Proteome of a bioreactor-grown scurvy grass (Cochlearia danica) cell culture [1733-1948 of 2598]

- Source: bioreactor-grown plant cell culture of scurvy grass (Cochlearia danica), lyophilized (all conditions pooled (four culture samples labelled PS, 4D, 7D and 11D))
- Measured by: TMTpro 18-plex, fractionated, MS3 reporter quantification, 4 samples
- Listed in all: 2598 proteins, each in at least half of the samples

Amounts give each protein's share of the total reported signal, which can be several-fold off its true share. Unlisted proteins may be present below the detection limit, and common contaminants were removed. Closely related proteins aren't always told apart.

gene name,accession,name,organism,abundance (ppm)
RPN2B,Q9MAT0,26S proteasome non-ATPase regulatory subunit 1 homolog B,Arabidopsis thaliana,110
AAE11,Q9C8D4,"Butyrate--CoA ligase AAE11, peroxisomal",Arabidopsis thaliana,110
PEX11E,Q84JW1,Peroxisomal membrane protein 11E,Arabidopsis thaliana,110
At5g45160,Q9FKE9,Protein ROOT HAIR DEFECTIVE 3 homolog 2,Arabidopsis thaliana,110
AOC3,Q9LS01,"Allene oxide cyclase 3, chloroplastic",Arabidopsis thaliana,110
At5g39410,Q8LGI2,Probable mitochondrial saccharopine dehydrogenase-like oxidoreductase At5g39410,Arabidopsis thaliana,100
MOCS2,O22827,Molybdopterin synthase catalytic subunit,Arabidopsis thaliana,100
At5g10290,C0LGT1,Probable LRR receptor-like serine/threonine-protein kinase At5g10290,Arabidopsis thaliana,100
WIN2,Q8RXV3,Probable protein phosphatase 2C 59,Arabidopsis thaliana,100
At1g01540,Q3EDL4,Probable serine/threonine-protein kinase At1g01540,Arabidopsis thaliana,100
ABCG36,Q9XIE2,ABC transporter G family member 36,Arabidopsis thaliana,100
KINUB,Q9LPC6,Kinesin-like protein KIN-UB,Arabidopsis thaliana,100
UKL4,O65583,Uridine kinase-like protein 4,Arabidopsis thaliana,100
Q39366,Q39366,Putative lactoylglutathione lyase,Brassica oleracea,100
rps2,A4QJS2,Small ribosomal subunit protein uS2c,Olimarabidopsis pumila,100
PDC2,Q9FFT4,Pyruvate decarboxylase 2,Arabidopsis thaliana,100
ChlADR2,Q9SQR2,"NADPH-dependent aldehyde reductase 2, chloroplastic",Arabidopsis thaliana,100
GATB,Q9FV81,"Glutamyl-tRNA(Gln) amidotransferase subunit B, chloroplastic/mitochondrial",Arabidopsis thaliana,100
Q39291,Q39291,V-type proton ATPase catalytic subunit A,Brassica napus,100
At3g20670,Q9LHQ5,Probable histone H2A.2,Arabidopsis thaliana,100
NOF1,Q8H1E7,Protein NUCLEOLAR FACTOR 1,Arabidopsis thaliana,100
MAP1A,Q9SLN5,Methionine aminopeptidase 1A,Arabidopsis thaliana,100
S-ACP-DES1,Q9LF04,"Stearoyl-[acyl-carrier-protein] 9-desaturase 1, chloroplastic",Arabidopsis thaliana,100
FIP1,Q9SE96,GEM-like protein 1,Arabidopsis thaliana,100
NRPB8B,Q9M1A8,"DNA-directed RNA polymerases II, IV and V subunit 8B",Arabidopsis thaliana,100
PFK4,Q9FKG3,"ATP-dependent 6-phosphofructokinase 4, chloroplastic",Arabidopsis thaliana,100
EXO70A1,Q9LZD3,Exocyst complex component EXO70A1,Arabidopsis thaliana,100
MSR1,Q9LU40,Protein MANNAN SYNTHESIS-RELATED 1,Arabidopsis thaliana,100
GNTI,Q9XGM8,"Alpha-1,3-mannosyl-glycoprotein 2-beta-N-acetylglucosaminyltransferase",Arabidopsis thaliana,100
SAHH2,Q9LK36,Adenosylhomocysteinase 2,Arabidopsis thaliana,100
BUB3.1,Q9LJN8,Mitotic checkpoint protein BUB3.1,Arabidopsis thaliana,100
ASD1,Q9SG80,Alpha-L-arabinofuranosidase 1,Arabidopsis thaliana,100
NIFU4,Q9LIG6,"NifU-like protein 4, mitochondrial",Arabidopsis thaliana,100
NTR1,Q39243,"Thioredoxin reductase 1, mitochondrial",Arabidopsis thaliana,100
RPN9B,Q8GYA6,26S proteasome non-ATPase regulatory subunit 13 homolog B,Arabidopsis thaliana,100
At5g14170,Q9FMT4,SWI/SNF complex component SNF12 homolog,Arabidopsis thaliana,100
FFC,P37107,"Signal recognition particle subunit SRP54, chloroplastic",Arabidopsis thaliana,100
CCC1,Q2UVJ5,Cation-chloride cotransporter 1,Arabidopsis thaliana,100
CSN2,Q8W207,COP9 signalosome complex subunit 2,Arabidopsis thaliana,100
At4g16260,Q8VZJ2,"Probable glucan endo-1,3-beta-glucosidase At4g16260",Arabidopsis thaliana,100
ASIL1,Q9SYG2,Trihelix transcription factor ASIL1,Arabidopsis thaliana,100
ABCC2,Q42093,ABC transporter C family member 2,Arabidopsis thaliana,100
MED27,Q8RWM3,Mediator of RNA polymerase II transcription subunit 27,Arabidopsis thaliana,100
FTSH2,O80860,"ATP-dependent zinc metalloprotease FTSH 2, chloroplastic",Arabidopsis thaliana,100
RAD23C,Q84L31,Ubiquitin receptor RAD23c,Arabidopsis thaliana,99
FUM2,Q9FI53,Fumarate hydratase 2,Arabidopsis thaliana,99
ERD7,O48832,"Protein EARLY-RESPONSIVE TO DEHYDRATION 7, chloroplastic",Arabidopsis thaliana,99
GLN2,Q43127,"Glutamine synthetase, chloroplastic/mitochondrial",Arabidopsis thaliana,98
CPK32,Q6NLQ6,Calcium-dependent protein kinase 32,Arabidopsis thaliana,98
At5g64030,Q8L7V3,Probable methyltransferase PMT26,Arabidopsis thaliana,98
CPK4,Q38869,Calcium-dependent protein kinase 4,Arabidopsis thaliana,98
CAP-D2,A0A1I9LM04,Condensin-1 complex subunit CAP-D2,Arabidopsis thaliana,98
P21239,P21239,"RuBisCO large subunit-binding protein subunit alpha, chloroplastic",Brassica napus,98
NADP-ME3,Q9XGZ0,NADP-dependent malic enzyme 3,Arabidopsis thaliana,97
At5g18400,Q8L7Z3,Anamorsin homolog,Arabidopsis thaliana,97
TOPP4,P48484,Serine/threonine-protein phosphatase PP1 isozyme 4,Arabidopsis thaliana,97
CRWN2,Q9SAF6,Protein CROWDED NUCLEI 2,Arabidopsis thaliana,96
At2g33255,Q8RYE9,Haloacid dehalogenase-like hydrolase domain-containing protein At2g33255,Arabidopsis thaliana,96
NAP1;1,Q9SZI2,Nucleosome assembly protein 1;1,Arabidopsis thaliana,96
FTSH1,Q39102,"ATP-dependent zinc metalloprotease FTSH 1, chloroplastic",Arabidopsis thaliana,96
At5g18500,Q8LEB6,Probable receptor-like protein kinase At5g18500,Arabidopsis thaliana,96
RPL30B,Q8VZ19,Large ribosomal subunit protein eL30y,Arabidopsis thaliana,96
At2g20760,Q9SKU1,Clathrin light chain 1,Arabidopsis thaliana,96
POLL,Q9FNY4,DNA polymerase lambda,Arabidopsis thaliana,96
RH9,Q9LUW6,"DEAD-box ATP-dependent RNA helicase 9, mitochondrial",Arabidopsis thaliana,96
PLP3A,Q6NPL9,Thioredoxin domain-containing protein PLP3A,Arabidopsis thaliana,96
UGT71C5,Q9FE68,UDP-glycosyltransferase 71C5,Arabidopsis thaliana,96
TOPP1,P30366,Serine/threonine-protein phosphatase PP1 isozyme 1,Arabidopsis thaliana,95
CALS9,Q9SFU6,Callose synthase 9,Arabidopsis thaliana,95
LRR-RLK,C0LGN2,Probable leucine-rich repeat receptor-like serine/threonine-protein kinase At3g14840,Arabidopsis thaliana,95
VAMP711,O49377,Vesicle-associated membrane protein 711,Arabidopsis thaliana,95
ACA10,Q9SZR1,"Calcium-transporting ATPase 10, plasma membrane-type",Arabidopsis thaliana,95
ATR2,Q9SUM3,NADPH--cytochrome P450 reductase 2,Arabidopsis thaliana,95
LSG1-1,Q9SHS8,GTPase LSG1-1,Arabidopsis thaliana,95
HDG2,Q94C37,Homeobox-leucine zipper protein HDG2,Arabidopsis thaliana,95
GCP4,Q9M350,Gamma-tubulin complex component 4,Arabidopsis thaliana,95
PHB3,O04331,"Prohibitin-3, mitochondrial",Arabidopsis thaliana,95
YAO,Q9M0V4,U3 snoRNP-associated protein-like YAO,Arabidopsis thaliana,94
BAM2,Q9M2Z1,Leucine-rich repeat receptor-like serine/threonine-protein kinase BAM2,Arabidopsis thaliana,94
RPL6A,Q9FZ76,Large ribosomal subunit protein eL6z,Arabidopsis thaliana,94
FTSH3,Q84WU8,"ATP-dependent zinc metalloprotease FTSH 3, mitochondrial",Arabidopsis thaliana,94
AAE13,Q8H151,Malonate--CoA ligase,Arabidopsis thaliana,93
GPDHC1,O22216,"Glycerol-3-phosphate dehydrogenase [NAD(+)] GPDHC1, cytosolic",Arabidopsis thaliana,93
CP29B,Q9ZUU4,"RNA-binding protein CP29B, chloroplastic",Arabidopsis thaliana,93
LYSA1,Q949X7,"Diaminopimelate decarboxylase 1, chloroplastic",Arabidopsis thaliana,93
MNS1,Q9C512,"Mannosyl-oligosaccharide 1,2-alpha-mannosidase MNS1",Arabidopsis thaliana,93
GLY3,Q9C8L4,"Persulfide dioxygenase ETHE1 homolog, mitochondrial",Arabidopsis thaliana,93
ABCB11,Q9FWX7,ABC transporter B family member 11,Arabidopsis thaliana,93
RRC1,Q9C5J3,Protein RRC1,Arabidopsis thaliana,92
At2g40280,Q9SIZ3,Probable methyltransferase PMT23,Arabidopsis thaliana,92
IMPA9,F4KF65,Importin subunit alpha-9,Arabidopsis thaliana,92
RAE1,Q38942,Protein RAE1,Arabidopsis thaliana,92
VCL1,Q93VQ0,Protein VACUOLELESS1,Arabidopsis thaliana,92
THO3,Q9FKT5,THO complex subunit 3,Arabidopsis thaliana,92
VPS39,Q8L5Y0,Vacuolar sorting protein 39,Arabidopsis thaliana,92
At4g17270,Q9M0M4,Putative MO25-like protein At4g17270,Arabidopsis thaliana,92
LTPG1,Q9C7F7,Non-specific lipid transfer protein GPI-anchored 1,Arabidopsis thaliana,92
DER2.2,Q9ZS88,Derlin-2.2,Arabidopsis thaliana,92
MORF2,O22793,"Multiple organellar RNA editing factor 2, chloroplastic",Arabidopsis thaliana,92
GRF8,P48348,14-3-3-like protein G-BOX factor 14 kappa,Arabidopsis thaliana,91
UXS2,Q9LZI2,UDP-glucuronic acid decarboxylase 2,Arabidopsis thaliana,91
PDIL5-3,Q9LJU2,Protein disulfide-isomerase 5-3,Arabidopsis thaliana,91
At1g70730,Q9SGC1,"Probable phosphoglucomutase, cytoplasmic 2",Arabidopsis thaliana,91
ARPC4,F4JUL9,Actin-related protein 2/3 complex subunit 4,Arabidopsis thaliana,91
ASK5,Q8VZD5,Shaggy-related protein kinase epsilon,Arabidopsis thaliana,90
VPS2.1,Q9SKI2,Vacuolar protein sorting-associated protein 2 homolog 1,Arabidopsis thaliana,90
CPK1,Q06850,Calcium-dependent protein kinase 1,Arabidopsis thaliana,90
PHB4,Q9LK25,"Prohibitin-4, mitochondrial",Arabidopsis thaliana,90
UGD2,Q9LIA8,UDP-glucose 6-dehydrogenase 2,Arabidopsis thaliana,90
HIPL1,Q9SSG3,HIPL1 protein,Arabidopsis thaliana,90
IYO,Q8GYU3,Transcriptional elongation regulator MINIYO,Arabidopsis thaliana,90
CPN60A1,P21238,"Chaperonin 60 subunit alpha 1, chloroplastic",Arabidopsis thaliana,90
At2g04865,F4IFD0,Protein MAIN-LIKE 2,Arabidopsis thaliana,90
CPK9,Q38868,Calcium-dependent protein kinase 9,Arabidopsis thaliana,90
LESV,Q5EAH9,"Protein LIKE EARLY STARVATION, chloroplastic",Arabidopsis thaliana,90
MDH1,Q43743,"Malate dehydrogenase 1, glyoxysomal",Brassica napus,89
TOP1B,Q9FJ79,DNA topoisomerase 1 beta,Arabidopsis thaliana,89
RHIP1,Q84K90,RGS1-HXK1-interacting protein 1,Arabidopsis thaliana,89
COAE,Q9ZQH0,Dephospho-CoA kinase,Arabidopsis thaliana,89
RS31A,Q9ZPX8,Serine/arginine-rich splicing factor RS31A,Arabidopsis thaliana,88
CDKB2-1,Q8LF80,Cyclin-dependent kinase B2-1,Arabidopsis thaliana,88
PTI11,Q8H1G6,PTI1-like tyrosine-protein kinase 1,Arabidopsis thaliana,88
ABCB4,O80725,ABC transporter B family member 4,Arabidopsis thaliana,88
TOPP6,P48486,Serine/threonine-protein phosphatase PP1 isozyme 6,Arabidopsis thaliana,88
SLK1,Q0WVM7,Probable transcriptional regulator SLK1,Arabidopsis thaliana,87
RUG3,Q9FJG9,"RCC1 domain-containing protein RUG3, mitochondrial",Arabidopsis thaliana,87
AXS1,Q9ZUY6,UDP-D-apiose/UDP-D-xylose synthase 1,Arabidopsis thaliana,87
UGE3,Q8LDN8,Bifunctional UDP-glucose 4-epimerase and UDP-xylose 4-epimerase 3,Arabidopsis thaliana,87
CSLA2,Q9FNI7,Glucomannan 4-beta-mannosyltransferase 2,Arabidopsis thaliana,87
At5g59870,Q9FJE8,Probable histone H2A.7,Arabidopsis thaliana,87
FDH1,Q9S7E4,"Formate dehydrogenase, chloroplastic/mitochondrial",Arabidopsis thaliana,86
PXM16,O22941,"Insulin-degrading enzyme-like 1, peroxisomal",Arabidopsis thaliana,86
SH3P2,Q8VWF1,SH3 domain-containing protein 2,Arabidopsis thaliana,86
CALS3,Q9LXT9,Callose synthase 3,Arabidopsis thaliana,86
PWP2,Q8VYZ5,Periodic tryptophan protein 2,Arabidopsis thaliana,86
GAPA1,P25856,"Glyceraldehyde-3-phosphate dehydrogenase GAPA1, chloroplastic",Arabidopsis thaliana,86
At2g01130,F4IM84,"DExH-box ATP-dependent RNA helicase DExH5, mitochondrial",Arabidopsis thaliana,86
MFDX1,Q9M0V0,"Adrenodoxin-like protein 1, mitochondrial",Arabidopsis thaliana,85
TIL,Q9FGT8,Temperature-induced lipocalin-1,Arabidopsis thaliana,85
RAPTOR1,Q93YQ1,Regulatory-associated protein of TOR 1,Arabidopsis thaliana,85
RPE,Q9SAU2,"Ribulose-5-phosphate-3-epimerase, chloroplastic",Arabidopsis thaliana,85
At1g30730,Q9SA88,Berberine bridge enzyme-like 11,Arabidopsis thaliana,85
MPK3,Q39023,Mitogen-activated protein kinase 3,Arabidopsis thaliana,85
TIC100,Q8LPR8,Protein TIC 100,Arabidopsis thaliana,85
SYP121,Q9ZSD4,Syntaxin-121,Arabidopsis thaliana,85
VPS52,Q94KD3,Vacuolar protein sorting-associated protein 52 A,Arabidopsis thaliana,85
PLDDELTA,Q9C5Y0,Phospholipase D delta,Arabidopsis thaliana,84
ABCB27,Q0WML0,ABC transporter B family member 27,Arabidopsis thaliana,84
CAND7,F4JY11,Protein CANDIDATE G-PROTEIN COUPLED RECEPTOR 7,Arabidopsis thaliana,84
VTI12,Q9SEL5,Vesicle transport v-SNARE 12,Arabidopsis thaliana,84
PFK7,Q9C5J7,ATP-dependent 6-phosphofructokinase 7,Arabidopsis thaliana,84
UBP1C,Q9LJH8,Oligouridylate-binding protein 1C,Arabidopsis thaliana,83
At5g02240,Q94EG6,Uncharacterized protein At5g02240,Arabidopsis thaliana,83
U2AF65B,Q8L716,Splicing factor U2af large subunit B,Arabidopsis thaliana,83
SAC6,Q7X911,Phosphoinositide phosphatase SAC6,Arabidopsis thaliana,83
CLPB1,P42730,Chaperone protein ClpB1,Arabidopsis thaliana,83
GPAT9,Q8GWG0,Glycerol-3-phosphate acyltransferase 9,Arabidopsis thaliana,83
NDK4,Q8LAH8,"Nucleoside diphosphate kinase IV, chloroplastic/mitochondrial",Arabidopsis thaliana,82
NTR2,Q39242,Thioredoxin reductase 2,Arabidopsis thaliana,82
AHA3,P20431,"ATPase 3, plasma membrane-type",Arabidopsis thaliana,82
RPS9M,Q8L6Z4,Small ribosomal subunit protein uS9m,Arabidopsis thaliana,82
LPPG,Q6NLA5,Lipid phosphate phosphatase gamma,Arabidopsis thaliana,82
BGLU18,Q9SE50,Beta-D-glucopyranosyl abscisate beta-glucosidase,Arabidopsis thaliana,82
At2g47250,O22899,Probable pre-mRNA-splicing factor ATP-dependent RNA helicase DEAH3,Arabidopsis thaliana,82
RPN13,O48726,26S proteasome regulatory subunit RPN13,Arabidopsis thaliana,82
MTB,Q94AI4,N6-adenosine-methyltransferase non-catalytic subunit MTB,Arabidopsis thaliana,82
CDKD-1,Q9C9U2,Cyclin-dependent kinase D-1,Arabidopsis thaliana,82
LST8-1,Q9LV27,Target of rapamycin complex subunit LST8-1,Arabidopsis thaliana,82
BCHC2,F4IG73,BEACH domain-containing protein C2,Arabidopsis thaliana,81
At1g06840,C0LGD7,Probable LRR receptor-like serine/threonine-protein kinase At1g06840,Arabidopsis thaliana,81
BRIX1-1,Q9LE16,Ribosome biogenesis protein BRX1 homolog 1,Arabidopsis thaliana,81
NPY1,Q8H1D3,Phototropic-responsive NPH3 family protein NPY1,Arabidopsis thaliana,81
RABG3F,Q9LS94,Ras-related protein RABG3f,Arabidopsis thaliana,81
At1g09400,Q8GYA3,Putative 12-oxophytodienoate reductase-like protein 1,Arabidopsis thaliana,81
At1g27900,Q93Y16,Probable pre-mRNA-splicing factor ATP-dependent RNA helicase DEAH4,Arabidopsis thaliana,81
At3g47120,Q9SD61,Zinc finger CCCH domain-containing protein 42,Arabidopsis thaliana,81
RSA1,F4IS91,Protein SHORT ROOT IN SALT MEDIUM 1,Arabidopsis thaliana,81
At5g14050,Q9FMU5,U3 small nucleolar RNA-associated protein 18 homolog,Arabidopsis thaliana,80
PATL1,Q56WK6,Patellin-1,Arabidopsis thaliana,80
ISS1,Q9C969,Aromatic aminotransferase ISS1,Arabidopsis thaliana,80
UBC23,Q9ZVX1,Probable ubiquitin-conjugating enzyme E2 23,Arabidopsis thaliana,80
CBSCBSPB2,Q9SJQ5,CBS domain-containing protein CBSCBSPB2,Arabidopsis thaliana,80
TGA2,P43273,Transcription factor TGA2,Arabidopsis thaliana,80
At1g09640,O04487,Probable elongation factor 1-gamma 1,Arabidopsis thaliana,80
GPX7,Q9SZ54,"Putative glutathione peroxidase 7, chloroplastic",Arabidopsis thaliana,79
PIR,Q5S2C3,Protein PIR,Arabidopsis thaliana,79
RAD23A,Q84L32,Probable ubiquitin receptor RAD23a,Arabidopsis thaliana,79
BSK6,Q9M324,Serine/threonine-protein kinase BSK6,Arabidopsis thaliana,79
TFB2,Q680U9,General transcription and DNA repair factor IIH subunit TFB2,Arabidopsis thaliana,79
APUM4,Q9SS47,Pumilio homolog 4,Arabidopsis thaliana,79
UGT80A2,Q9M8Z7,Sterol 3-beta-glucosyltransferase UGT80A2,Arabidopsis thaliana,79
At1g21400,Q9LPL5,"2-oxoisovalerate dehydrogenase subunit alpha 1, mitochondrial",Arabidopsis thaliana,78
ABCB6,Q8LPT1,ABC transporter B family member 6,Arabidopsis thaliana,78
At1g22280,Q9LME4,Probable protein phosphatase 2C 9,Arabidopsis thaliana,78
RABA2D,Q9FIF9,Ras-related protein RABA2d,Arabidopsis thaliana,78
ECA1,P92939,"Calcium-transporting ATPase 1, endoplasmic reticulum-type",Arabidopsis thaliana,78
LON4,Q9M9L7,"Lon protease homolog 4, chloroplastic/mitochondrial",Arabidopsis thaliana,78
CSP41B,Q9SA52,"Chloroplast stem-loop binding protein of 41 kDa b, chloroplastic",Arabidopsis thaliana,78
WDR12,Q9LF27,Ribosome biogenesis protein WDR12 homolog,Arabidopsis thaliana,78
VPS3,F4I312,Vacuolar sorting protein 3,Arabidopsis thaliana,78
UBP10,Q9ZSB5,Ubiquitin carboxyl-terminal hydrolase 10,Arabidopsis thaliana,78
FTIP3,Q9M2R0,FT-interacting protein 3,Arabidopsis thaliana,78
At4g29120,Q9SZE1,"Probable 3-hydroxyisobutyrate dehydrogenase-like 1, mitochondrial",Arabidopsis thaliana,78
MOD1,Q9SLA8,"Enoyl-[acyl-carrier-protein] reductase [NADH], chloroplastic",Arabidopsis thaliana,78
At5g48840,Q9FKB3,Pantoate--beta-alanine ligase,Arabidopsis thaliana,77
UXS3,Q9FIE8,UDP-glucuronic acid decarboxylase 3,Arabidopsis thaliana,77
FTSH7,Q9SD67,"ATP-dependent zinc metalloprotease FTSH 7, chloroplastic",Arabidopsis thaliana,77
rpl2-A,A4QK59,Large ribosomal subunit protein uL2cz/uL2cy,Arabis hirsuta,77
TOUSLED,Q39238,Serine/threonine-protein kinase TOUSLED,Arabidopsis thaliana,77
TOPP2,P48482,Serine/threonine-protein phosphatase PP1 isozyme 2,Arabidopsis thaliana,77
ALDH22A1,Q0WSF1,Aldehyde dehydrogenase 22A1,Arabidopsis thaliana,77
SAL3,Q8GY63,"Probable 3'(2'),5'-bisphosphate nucleotidase 3",Arabidopsis thaliana,76
CTL1,Q9MA41,Chitinase-like protein 1,Arabidopsis thaliana,76
GCP3,Q9FG37,Gamma-tubulin complex component 3,Arabidopsis thaliana,76
MUR3,Q7XJ98,Xyloglucan galactosyltransferase MUR3,Arabidopsis thaliana,76
MAA3,B6SFA4,Probable helicase MAGATAMA 3,Arabidopsis thaliana,76